Title: Gallus gallus Glyceraldehyde-3-phosphate dehydrogenase (GAPDH) [P00356]

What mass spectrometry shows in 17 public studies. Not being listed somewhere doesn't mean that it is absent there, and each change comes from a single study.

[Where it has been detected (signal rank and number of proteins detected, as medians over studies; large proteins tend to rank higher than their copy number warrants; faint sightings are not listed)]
midbrain  rank 6 of 5800 (1 study)
brain  rank 8 of 6300 (1 study)
liver  rank 7 of 3300 (2 studies, 4 to 10)
skeletal muscle  rank 6 of 1000 (1 study)
DF-1 cells  rank 14 of 2800 (1 study)
DF-1 cells (Gallus gallus with Infectious bursal disease virus)  rank 15 of 2900 (1 study)
DT40 cells  rank 20 of 5100 (2 studies, 10 to 30)
breast muscle  rank 10 of 840 (2 studies, 5 to 14)
embryonic fibroblasts  rank 19 of 2300 (1 study)
upper beak epithelium  rank 17 of 1500 (1 study)
egg tooth  rank 26 of 1400 (1 study)
chondrogenic micromass culture  rank 150 of 5900 (1 study)
egg vitelline membrane  rank 46 of 120 (1 study)
blood plasma  rank 110 of 660 (1 study)
bursa of Fabricius (Gallus gallus with Reticuloendotheliosis virus)  rank 520 of 5600 (1 study)

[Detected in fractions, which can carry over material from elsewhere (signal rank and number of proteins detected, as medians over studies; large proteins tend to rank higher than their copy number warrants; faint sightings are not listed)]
pectoralis major muscle, sarcoplasmic reticulum  rank 2 of 1700 (1 study)
DT40 cells, chromatin  rank 11 of 4200 (1 study)

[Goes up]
day 15 vs day 1 of chondrogenic culture, in chondrogenic micromass cultures from chicken embryonic limb bud chondroprogenitor cells: 4.4-fold (n=3)
day 6 vs day 1 of chondrogenic culture, in chondrogenic micromass cultures from chicken embryonic limb bud chondroprogenitor cells: 2.9-fold (n=3)

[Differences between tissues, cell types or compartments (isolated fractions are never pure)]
migrasomes (collagen) vs cell body, in Gallus gallus embryo cells: 1.6-fold lower (n=3)
migrasomes (trypsin) vs cell body, in Gallus gallus embryo cells: 1.7-fold lower (n=2)